PNP1 – Purine nucleoside phosphorylase, Saccharomyces cerevisiae

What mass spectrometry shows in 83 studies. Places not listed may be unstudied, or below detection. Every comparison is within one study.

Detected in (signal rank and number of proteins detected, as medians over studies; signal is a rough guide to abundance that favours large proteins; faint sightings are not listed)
* cultured cells [rank 1200 of 3200 (74 studies, middle half 940 to 1600)]
* colonies [rank 1100 of 2500 (1 study)]
* meiotic cells [rank 1100 of 2600 (1 study)]

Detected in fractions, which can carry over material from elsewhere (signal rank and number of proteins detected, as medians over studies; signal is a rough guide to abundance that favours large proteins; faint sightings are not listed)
* cultured cells, vacuoles [rank 340 of 2000 (1 study)]
* cultured cells, cytosol [rank 550 of 2600 (1 study)]
* cultured cells, soluble fraction [rank 610 of 2700 (2 studies, 530 to 690)]

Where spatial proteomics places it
* cytosol [yeast cells]

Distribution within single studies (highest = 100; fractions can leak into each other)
* fractions of cultured cells: cytosol 100, 3,000 g pellet 13, 24,000 g pellet 13, 6,000 g pellet 11, down to 12,000 g pellet 11

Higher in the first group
* nitrogen limitation (C/N 30) vs carbon limitation, in Saccharomyces cerevisiae chemostat cultures at dilution rate 0.2 per hour: 1.8× (n=2)
* nitrogen limitation (C/N 50) vs carbon limitation, in Saccharomyces cerevisiae chemostat cultures at dilution rate 0.2 per hour: 2.4× (n=2)
* nitrogen limitation (C/N 115) vs carbon limitation, in Saccharomyces cerevisiae chemostat cultures at dilution rate 0.2 per hour: 2.4× (n=2)
* 42 °C for 60 min vs 25 °C, Hsf1-depleted Msn2/4-deleted cells, in Saccharomyces cerevisiae cells: 3.8× (n=3)
* 37 °C for 60 min vs 25 °C, Hsf1-depleted Msn2/4-deleted cells, in Saccharomyces cerevisiae cells: 4.3× (n=3)
* Hsf1 depletion with Msn2/Msn4 deletion vs wild type, at 37 °C for 60 min, in Saccharomyces cerevisiae cells: 4.9× (n=3)
* Hsf1 depletion with Msn2/Msn4 deletion vs wild type, at 42 °C for 60 min, in Saccharomyces cerevisiae cells: 1.5× (n=3); this study has 2 more such comparisons
* 10 mM 3-AT (15 min) vs untreated, monosome fraction, in sucrose gradient fractions of formaldehyde-crosslinked cytoplasmic extracts from Saccharomyces cerevisiae BY4741 cells: 9.8× (n=4)
* 10 h vs 0 h in sporulation medium, in diploid SK1 budding yeast cells: 3.1× (n=3)
* PAN3 deletion vs wild type, in Saccharomyces cerevisiae cells: 1.9× (n=4)
* desiccated and rehydrated soluble fraction vs total lysate, in clarified lysate of Saccharomyces cerevisiae BY4742 cells from log-phase culture: 2.6× (n=3)
* ethanol vs glucose as carbon source, wild type, in Saccharomyces cerevisiae cells: 1.7× (n=4)

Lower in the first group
* ndt80 deletion vs wild type, both at 10 h in sporulation medium, in diploid SK1 budding yeast cells: 2.8× (n=3)

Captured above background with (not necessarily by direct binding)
* HA-PUB1 mutant N pull-down vs background control pull-down, in anti-HA pull-downs from Saccharomyces cerevisiae cell lysates: quantified only in PUB1 mutant N (n=5)

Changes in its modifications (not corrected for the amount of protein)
* S2 phosphorylation (Q05788): nitrogen starvation vs exponential growth, wild type, in Saccharomyces cerevisiae wild-type cells grown in synthetic dextrose complete medium: 1.7× higher (n=6)